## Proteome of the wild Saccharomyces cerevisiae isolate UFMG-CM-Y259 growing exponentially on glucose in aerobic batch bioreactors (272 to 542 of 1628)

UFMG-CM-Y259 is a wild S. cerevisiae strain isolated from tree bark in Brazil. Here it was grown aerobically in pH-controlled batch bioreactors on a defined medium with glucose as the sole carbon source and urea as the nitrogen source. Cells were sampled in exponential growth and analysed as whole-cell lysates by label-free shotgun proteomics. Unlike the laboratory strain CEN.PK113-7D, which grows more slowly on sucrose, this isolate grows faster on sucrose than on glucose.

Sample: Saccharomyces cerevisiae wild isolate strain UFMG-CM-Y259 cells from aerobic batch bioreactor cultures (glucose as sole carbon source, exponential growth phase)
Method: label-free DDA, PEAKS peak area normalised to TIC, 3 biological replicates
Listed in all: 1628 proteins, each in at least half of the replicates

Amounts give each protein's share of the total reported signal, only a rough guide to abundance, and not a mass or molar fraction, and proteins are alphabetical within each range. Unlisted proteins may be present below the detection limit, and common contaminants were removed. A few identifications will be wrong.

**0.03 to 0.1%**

| Gene name | Accession | Protein name |
| --- | --- | --- |
| ADE1 | P27616 | Phosphoribosylaminoimidazole-succinocarboxamide synthase |
| ARG3 | P05150 | Ornithine carbamoyltransferase |
| ATP3 | P38077 | ATP synthase subunit gamma, mitochondrial |
| CBF5 | P33322 | H/ACA ribonucleoprotein complex subunit CBF5 |
| CCT3 | P39077 | T-complex protein 1 subunit gamma |
| COF1 | Q03048 | Cofilin |
| COX12 | Q01519 | Cytochrome c oxidase subunit 12, mitochondrial |
| COX13 | P32799 | Cytochrome c oxidase subunit 13, mitochondrial |
| CPA1 | P07258 | Carbamoyl phosphate synthase arginine-specific small chain |
| CPR3 | P25719 | Peptidyl-prolyl cis-trans isomerase C, mitochondrial |
| CPS1 | P27614 | Carboxypeptidase S |
| CYC1 | P00044 | Cytochrome c isoform 1 |
| DOM34 | P33309 | Protein DOM34 |
| DPM1 | P14020 | Dolichol-phosphate mannosyltransferase |
| ECM33 | P38248 | Cell wall protein ECM33 |
| ERG11 | P10614 | Lanosterol 14-alpha demethylase CYP51 |
| ERG5 | P54781 | C-22 sterol desaturase ERG5 |
| FKS1 | P38631 | 1,3-beta-glucan synthase component FKS1 |
| GLN4 | P13188 | Glutamine--tRNA ligase |
| HIS1 | P00498 | ATP phosphoribosyltransferase |
| HOM3 | P10869 | Aspartokinase |
| HTS1 | P07263 | Histidine--tRNA ligase, mitochondrial |
| IDH1 | P28834 | Isocitrate dehydrogenase [NAD] subunit 1, mitochondrial |
| IDH2 | P28241 | Isocitrate dehydrogenase [NAD] subunit 2, mitochondrial |
| ILV1 | P00927 | Threonine dehydratase, mitochondrial |
| ILV6 | P25605 | Acetolactate synthase small subunit, mitochondrial |
| IMD3 | P50095 | Inosine-5'-monophosphate dehydrogenase 3 |
| KGD1 | P20967 | 2-oxoglutarate dehydrogenase, mitochondrial |
| LAT1 | P12695 | Dihydrolipoyllysine-residue acetyltransferase component of pyruvate dehydrogenase complex, mitochondrial |
| LEU4 | P06208 | 2-isopropylmalate synthase |
| LYS4 | P49367 | Homoaconitase, mitochondrial |
| MBF1 | O14467 | Multiprotein-bridging factor 1 |
| MDH1 | P17505 | Malate dehydrogenase, mitochondrial |
| MET13 | P53128 | Methylenetetrahydrofolate reductase 2 |
| MET14 | Q02196 | Adenylyl-sulfate kinase |
| MVD1 | P32377 | Diphosphomevalonate decarboxylase |
| NEW1 | Q08972 | [NU+] prion formation protein 1 |
| NIP1 | P32497 | Eukaryotic translation initiation factor 3 subunit C |
| NOP58 | Q12499 | Nucleolar protein 58 |
| PRT1 | P06103 | Eukaryotic translation initiation factor 3 subunit B |
| RFA1 | P22336 | Replication factor A protein 1 |
| RLI1 | Q03195 | Translation initiation factor RLI1 |
| RNR2 | P09938 | Ribonucleoside-diphosphate reductase small chain 1 |
| RNR4 | P49723 | Ribonucleoside-diphosphate reductase small chain 2 |
| RPA135 | P22138 | DNA-directed RNA polymerase I subunit RPA135 |
| RPL16A | P26784 | Large ribosomal subunit protein uL13A |
| RPL22A | P05749 | Large ribosomal subunit protein eL22A |
| RPL8A | P17076 | Large ribosomal subunit protein eL8A |
| RPS21A | P0C0V8 | Small ribosomal subunit protein eS21A |
| RPS21B | Q3E754 | Small ribosomal subunit protein eS21B |
| RPS28B | P0C0X0 | Small ribosomal subunit protein eS28B |
| RPS7B | P48164 | Small ribosomal subunit protein eS7B |
| SBP1 | P10080 | Single-stranded nucleic acid-binding protein |
| SEC14 | P24280 | SEC14 cytosolic factor |
| SEC23 | P15303 | Protein transport protein SEC23 |
| SSA1 | P10591 | Heat shock protein SSA1 |
| SSB2 | P40150 | Ribosome-associated molecular chaperone SSB2 |
| SUI2 | P20459 | Eukaryotic translation initiation factor 2 subunit alpha |
| SUP35 | P05453 | Eukaryotic peptide chain release factor GTP-binding subunit |
| SUP45 | P12385 | Eukaryotic peptide chain release factor subunit 1 |
| THR1 | P17423 | Homoserine kinase |
| TIF34 | P40217 | Eukaryotic translation initiation factor 3 subunit I |
| TIF5 | P38431 | Eukaryotic translation initiation factor 5 |
| TYS1 | P36421 | Tyrosine--tRNA ligase, cytoplasmic |
| UBA1 | P22515 | Ubiquitin-activating enzyme E1 1 |
| UGP1 | P32861 | UTP--glucose-1-phosphate uridylyltransferase |
| UTR2 | P32623 | Congo red hypersensitive protein 2 |
| VMA4 | P22203 | V-type proton ATPase subunit E |
| WTM1 | Q12363 | Transcriptional modulator WTM1 |
| YDJ1 | P25491 | Mitochondrial protein import protein MAS5 |
| YDR341C | Q05506 | Arginine--tRNA ligase, cytoplasmic |
| YHM2 | Q04013 | Citrate/oxoglutarate carrier protein |
| YLR179C | Q06252 | Uncharacterized protein YLR179C |
| ZEO1 | Q08245 | Protein ZEO1 |
| ZWF1 | P11412 | Glucose-6-phosphate 1-dehydrogenase |

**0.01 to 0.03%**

| Gene | Accession | Protein name |
| --- | --- | --- |
| ABF2 | Q02486 | ARS-binding factor 2, mitochondrial |
| ACB1 | P31787 | Acyl-CoA-binding protein |
| ADH3 | P07246 | Alcohol dehydrogenase 3, mitochondrial |
| ADH6 | Q04894 | NADP-dependent alcohol dehydrogenase 6 |
| ALD5 | P40047 | Aldehyde dehydrogenase 5, mitochondrial |
| APE2 | P32454 | Aminopeptidase 2, mitochondrial |
| APE3 | P37302 | Aminopeptidase Y |
| ARA1 | P38115 | D-arabinose dehydrogenase [NAD(P)+] heavy chain |
| ARF1 | P11076 | ADP-ribosylation factor 1 |
| ARG7 | Q04728 | Arginine biosynthesis bifunctional protein ArgJ, mitochondrial |
| ARG8 | P18544 | Acetylornithine aminotransferase, mitochondrial |
| ARO2 | P28777 | Chorismate synthase ARO2 |
| ARO3 | P14843 | Phospho-2-dehydro-3-deoxyheptonate aldolase, phenylalanine-inhibited |
| ARX1 | Q03862 | Probable metalloprotease ARX1 |
| ATP14 | Q12349 | ATP synthase subunit H, mitochondrial |
| ATP17 | Q06405 | ATP synthase subunit f, mitochondrial |
| ATP20 | Q12233 | ATP synthase subunit g, mitochondrial |
| ATP5 | P09457 | ATP synthase subunit 5, mitochondrial |
| ATP7 | P30902 | ATP synthase subunit d, mitochondrial |
| BMH1 | P29311 | Protein BMH1 |
| BNA3 | P47039 | Probable kynurenine--oxoglutarate transaminase BNA3 |
| CBR1 | P38626 | NADH-cytochrome b5 reductase 1 |
| CCT4 | P39078 | T-complex protein 1 subunit delta |
| CCT5 | P40413 | T-complex protein 1 subunit epsilon |
| CCT6 | P39079 | T-complex protein 1 subunit zeta |
| CCT7 | P42943 | T-complex protein 1 subunit eta |
| CCT8 | P47079 | T-complex protein 1 subunit theta |
| CDC33 | P07260 | Eukaryotic translation initiation factor 4E |
| CHC1 | P22137 | Clathrin heavy chain |
| CLU1 | Q03690 | Clustered mitochondria protein 1 |
| CMD1 | P06787 | Calmodulin |
| COP1 | P53622 | Coatomer subunit alpha |
| COX2 | P00410 | Cytochrome c oxidase subunit 2 |
| COX5A | P00424 | Cytochrome c oxidase subunit 5A, mitochondrial |
| COX6 | P00427 | Cytochrome c oxidase subunit 6, mitochondrial |
| CPR6 | P53691 | Peptidyl-prolyl cis-trans isomerase CPR6 |
| CRN1 | Q06440 | Coronin-like protein |
| CTP1 | P38152 | Tricarboxylate transport protein |
| CYT1 | P07143 | Cytochrome c1, heme protein, mitochondrial |
| DEF1 | P35732 | RNA polymerase II degradation factor 1 |
| DUG1 | P43616 | Cys-Gly metallodipeptidase DUG1 |
| DUR1,2 | P32528 | Urea amidolyase |
| DYS1 | P38791 | Deoxyhypusine synthase |
| ERG1 | P32476 | Squalene epoxidase ERG1 |
| ERG2 | P32352 | C-8 sterol isomerase ERG2 |
| ERG20 | P08524 | Farnesyl pyrophosphate synthase |
| ERG9 | P29704 | Squalene synthase ERG9 |
| FAA1 | P30624 | Long-chain-fatty-acid--CoA ligase 1 |
| FPR3 | P38911 | Peptidyl-prolyl cis-trans isomerase |
| FUM1 | P08417 | Fumarate hydratase, mitochondrial |
| FUR1 | P18562 | Uracil phosphoribosyltransferase |
| GAR1 | P28007 | H/ACA ribonucleoprotein complex subunit GAR1 |
| GAS1 | P22146 | 1,3-beta-glucanosyltransferase GAS1 |
| GCN1 | P33892 | eIF-2-alpha kinase activator GCN1 |
| GCS1 | P35197 | ADP-ribosylation factor GTPase-activating protein GCS1 |
| GCV1 | P48015 | Aminomethyltransferase, mitochondrial |
| GET3 | Q12154 | ATPase GET3 |
| GFA1 | P14742 | Glutamine--fructose-6-phosphate aminotransferase [isomerizing] |
| GLO3 | P38682 | ADP-ribosylation factor GTPase-activating protein GLO3 |
| GLY1 | P37303 | Low specificity L-threonine aldolase |
| GPD1 | Q00055 | Glycerol-3-phosphate dehydrogenase [NAD(+)] 1 |
| GRX2 | P17695 | Glutaredoxin-2 |
| GUK1 | P15454 | Guanylate kinase |
| GVP36 | P40531 | Protein GVP36 |
| HAS1 | Q03532 | ATP-dependent RNA helicase HAS1 |
| HCR1 | Q05775 | Eukaryotic translation initiation factor 3 subunit J |
| HEM2 | P05373 | Delta-aminolevulinic acid dehydratase |
| HIS5 | P07172 | Histidinol-phosphate aminotransferase |
| HIS7 | P33734 | Imidazole glycerol phosphate synthase hisHF |
| HMG1 | P12683 | 3-hydroxy-3-methylglutaryl-coenzyme A reductase 1 |
| HNT1 | Q04344 | Adenosine 5'-monophosphoramidase HNT1 |
| HPT1 | Q04178 | Hypoxanthine-guanine phosphoribosyltransferase |
| HRI1 | Q05905 | Protein HRI1 |
| HRP1 | Q99383 | Nuclear polyadenylated RNA-binding protein 4 |
| HSP10 | P38910 | 10 kDa heat shock protein, mitochondrial |
| HSP12 | P22943 | 12 kDa heat shock protein |
| HSP82 | P02829 | ATP-dependent molecular chaperone HSP82 |
| IDI1 | P15496 | Isopentenyl-diphosphate delta-isomerase |
| IDP2 | P41939 | Isocitrate dehydrogenase [NADP] cytoplasmic |
| IMD2 | P38697 | Inosine-5'-monophosphate dehydrogenase 2 |
| IMD4 | P50094 | Inosine-5'-monophosphate dehydrogenase 4 |
| KES1 | P35844 | Oxysterol-binding protein homolog 4 |
| LPD1 | P09624 | Dihydrolipoyl dehydrogenase, mitochondrial |
| LSC1 | P53598 | Succinate--CoA ligase [ADP-forming] subunit alpha, mitochondrial |
| LSP1 | Q12230 | Sphingolipid long chain base-responsive protein LSP1 |
| MAP1 | Q01662 | Methionine aminopeptidase 1 |
| MES1 | P00958 | Methionine--tRNA ligase, cytoplasmic |
| MIS1 | P09440 | C-1-tetrahydrofolate synthase, mitochondrial |
| MLC1 | P53141 | Myosin light chain 1 |
| MNN1 | P39106 | Alpha-1,3-mannosyltransferase MNN1 |
| MRT4 | P33201 | Ribosome assembly factor MRT4 |
| NAN1 | Q02931 | NET1-associated nuclear protein 1 |
| NAP1 | P25293 | Nucleosome assembly protein |
| NCE103 | P53615 | Carbonic anhydrase |
| NCL1 | P38205 | Multisite-specific tRNA:(cytosine-C(5))-methyltransferase |
| NCP1 | P16603 | NADPH--cytochrome P450 reductase |
| NDE1 | P40215 | External NADH-ubiquinone oxidoreductase 1, mitochondrial |
| NHP2 | P32495 | H/ACA ribonucleoprotein complex subunit NHP2 |
| NHP6A | P11632 | Non-histone chromosomal protein 6A |
| NIP7 | Q08962 | 60S ribosome subunit biogenesis protein NIP7 |
| NOG1 | Q02892 | Nucleolar GTP-binding protein 1 |
| NOP2 | P40991 | 25S rRNA (cytosine(2870)-C(5))-methyltransferase |
| NOP7 | P53261 | Pescadillo homolog |
| NPL3 | Q01560 | Serine/arginine (SR)-type shuttling mRNA binding protein NPL3 |
| NPT1 | P39683 | Nicotinate phosphoribosyltransferase |
| NSP1 | P14907 | Nucleoporin NSP1 |
| NTF2 | P33331 | Nuclear transport factor 2 |
| NUP100 | Q02629 | Nucleoporin NUP100/NSP100 |
| OAC1 | P32332 | Mitochondrial oxaloacetate transport protein |
| OLE1 | P21147 | Acyl-CoA desaturase 1 |
| OM45 | P16547 | Mitochondrial outer membrane protein OM45 |
| PAA1 | Q12447 | Polyamine N-acetyltransferase 1 |
| PDB1 | P32473 | Pyruvate dehydrogenase E1 component subunit beta, mitochondrial |
| PEP4 | P07267 | Saccharopepsin |
| PGM1 | P33401 | Phosphoglucomutase 1 |
| PMI40 | P29952 | Mannose-6-phosphate isomerase |
| PMT1 | P33775 | Dolichyl-phosphate-mannose--protein mannosyltransferase 1 |
| POL30 | P15873 | Proliferating cell nuclear antigen |
| PRB1 | P09232 | Cerevisin |
| PRE5 | P40302 | Proteasome subunit alpha type-6 |
| PRS1 | P32895 | Ribose-phosphate pyrophosphokinase 1 |
| PRS3 | P38689 | Ribose-phosphate pyrophosphokinase 3 |
| PRX1 | P34227 | Peroxiredoxin PRX1, mitochondrial |
| PUB1 | P32588 | Nuclear and cytoplasmic polyadenylated RNA-binding protein PUB1 |
| PYC1 | P11154 | Pyruvate carboxylase 1 |
| PYP1 | P53981 | Polyol phosphate phosphatase PYP1 |
| QCR7 | P00128 | Cytochrome b-c1 complex subunit 7, mitochondrial |
| RAD23 | P32628 | UV excision repair protein RAD23 |
| RHO1 | P06780 | GTP-binding protein RHO1 |
| RIB3 | Q99258 | 3,4-dihydroxy-2-butanone 4-phosphate synthase |
| RIM1 | P32445 | Single-stranded DNA-binding protein RIM1, mitochondrial |
| RNA1 | P11745 | Ran GTPase-activating protein 1 |
| RPA190 | P10964 | DNA-directed RNA polymerase I subunit RPA190 |
| RPB5 | P20434 | DNA-directed RNA polymerases I, II, and III subunit RPABC1 |
| RPC40 | P07703 | DNA-directed RNA polymerases I and III subunit RPAC1 |
| RPL33B | P41056 | Large ribosomal subunit protein eL33B |
| RPL36B | O14455 | Large ribosomal subunit protein eL36B |
| RPL40B | P0CH09 | Ubiquitin-ribosomal protein eL40B fusion protein |
| RPL42B | P0CX28 | Large ribosomal subunit protein eL42B |
| RPN1 | P38764 | 26S proteasome regulatory subunit RPN1 |
| RPN2 | P32565 | 26S proteasome regulatory subunit RPN2 |
| RPN9 | Q04062 | 26S proteasome regulatory subunit RPN9 |
| RPO26 | P20435 | DNA-directed RNA polymerases I, II, and III subunit RPABC2 |
| RPP1A | P05318 | Large ribosomal subunit protein P1A |
| RRP5 | Q05022 | rRNA biogenesis protein RRP5 |
| RTN1 | Q04947 | Reticulon-like protein 1 |
| SAC6 | P32599 | Fimbrin |
| SAR1 | P20606 | Small COPII coat GTPase SAR1 |
| SBA1 | P28707 | Co-chaperone protein SBA1 |
| SCL1 | P21243 | Proteasome subunit alpha type-1 |
| SCS2 | P40075 | Vesicle-associated membrane protein-associated protein SCS2 |
| SDH1 | Q00711 | Succinate dehydrogenase [ubiquinone] flavoprotein subunit, mitochondrial |
| SEC13 | Q04491 | Protein transport protein SEC13 |
| SEC21 | P32074 | Coatomer subunit gamma |
| SEC24 | P40482 | Protein transport protein SEC24 |
| SEC27 | P41811 | Coatomer subunit beta' |
| SPF1 | P39986 | Endoplasmic reticulum transmembrane helix translocase |
| SRP1 | Q02821 | Importin subunit alpha |
| SUI3 | P09064 | Eukaryotic translation initiation factor 2 subunit beta |
| TCP1 | P12612 | T-complex protein 1 subunit alpha |
| TDH1 | P00360 | Glyceraldehyde-3-phosphate dehydrogenase 1 |
| TIF35 | Q04067 | Eukaryotic translation initiation factor 3 subunit G |
| TIM11 | P81449 | ATP synthase subunit e, mitochondrial |
| TOH1 | P46992 | Probable circularly permuted 1,3-beta-glucanase YJL171C |
| TOM40 | P23644 | Mitochondrial import receptor subunit TOM40 |
| TPA1 | P40032 | Prolyl 3,4-dihydroxylase TPA1 |
| TPS1 | Q00764 | Alpha,alpha-trehalose-phosphate synthase [UDP-forming] 56 kDa subunit |
| TRP2 | P00899 | Anthranilate synthase component 1 |
| TRR1 | P29509 | Thioredoxin reductase 1 |
| TRX1 | P22217 | Thioredoxin-1 |
| TRX2 | P22803 | Thioredoxin-2 |
| TUB1 | P09733 | Tubulin alpha-1 chain |
| TUB2 | P02557 | Tubulin beta chain |
| TUP1 | P16649 | General transcriptional corepressor TUP1 |
| UBP6 | P43593 | Ubiquitin carboxyl-terminal hydrolase 6 |
| URA1 | P28272 | Dihydroorotate dehydrogenase (fumarate) |
| URA3 | P03962 | Orotidine 5'-phosphate decarboxylase |
| URA7 | P28274 | CTP synthase 1 |
| VMA13 | P41807 | V-type proton ATPase subunit H |
| VMA5 | P31412 | V-type proton ATPase subunit C |
| VMA6 | P32366 | V-type proton ATPase subunit d |
| VMA8 | P32610 | V-type proton ATPase subunit D |
| VPH1 | P32563 | V-type proton ATPase subunit a, vacuolar isoform |
| VPS1 | P21576 | Vacuolar protein sorting-associated protein 1 |
| WRS1 | Q12109 | Tryptophan--tRNA ligase, cytoplasmic |
| YGR054W | P53235 | Eukaryotic translation initiation factor 2A |
| YIP3 | P53633 | Prenylated Rab acceptor 1 |
| YNL247W | P53852 | Cysteine--tRNA ligase |
| YNR021W | P53723 | UPF0674 endoplasmic reticulum membrane protein YNR021W |
| YNR034W-A | Q3E841 | Uncharacterized protein YNR034W-A |
| YOP1 | Q12402 | Protein YOP1 |
| YPT1 | P01123 | GTP-binding protein YPT1 |
| YPT31 | P38555 | GTP-binding protein YPT31/YPT8 |
| YRA1 | Q12159 | RNA annealing protein YRA1 |
| YRB1 | P41920 | Ran-specific GTPase-activating protein 1 |
| ZUO1 | P32527 | Zuotin |